Title: SMARCA5, SWI/SNF related, matrix associated, actin dependent regulator of chromatin, subfamily a, member 5 in Sus scrofa

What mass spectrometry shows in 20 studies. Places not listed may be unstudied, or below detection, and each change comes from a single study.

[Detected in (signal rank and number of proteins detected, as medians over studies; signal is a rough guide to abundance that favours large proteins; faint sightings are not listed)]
granulosa cells	rank 120 of 3700 (2 studies, 110 to 130)
right atrium	rank 540 of 5200 (1 study)
right ventricle	rank 590 of 5000 (1 study)
left atrium	rank 610 of 5200 (1 study)
left ventricle	rank 660 of 5000 (1 study)
anterior pituitary cells	rank 1000 of 6400 (1 study)
cecum	rank 790 of 3500 (1 study)
pancreatic ductal organoids	rank 1300 of 8300 (1 study)
endometrium	rank 1100 of 5100 (1 study)
peripheral blood mononuclear cells	rank 940 of 2800 (1 study)
lung	rank 1100 of 2800 (2 studies, 360 to 1800)
lung	rank 1900 of 6100 (1 study)
airway leukocytes	rank 1200 of 2400 (1 study)
duodenum	rank 1400 of 3500 (1 study)
proximal colon	rank 1600 of 3500 (1 study)
IPEC-J2 cells	rank 1200 of 2000 (1 study)
IPEC-J2 cells (Sus scrofa with Salmonella enterica)	rank 1300 of 2100 (1 study)
breast	rank 1300 of 2200 (1 study)
pituitary gland	rank 2300 of 6400 (1 study)
pancreas	rank 2400 of 6500 (2 studies, 2000 to 2700)
jejunum	rank 1700 of 3500 (1 study)
distal colon	rank 1800 of 3200 (1 study)
stomach pylorus	rank 1800 of 3000 (1 study)
lung lower lobe	rank 2000 of 3200 (1 study)
longissimus dorsi muscle	rank 2600 of 5100 (1 study)
ileum	rank 2200 of 3300 (1 study)
lung upper lobe	rank 2000 of 2900 (1 study)
liver	rank 3200 of 5600 (1 study)

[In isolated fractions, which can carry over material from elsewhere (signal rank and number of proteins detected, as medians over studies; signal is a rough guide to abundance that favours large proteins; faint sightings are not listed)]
breast, decellularized extracellular matrix	rank 280 of 1300 (1 study)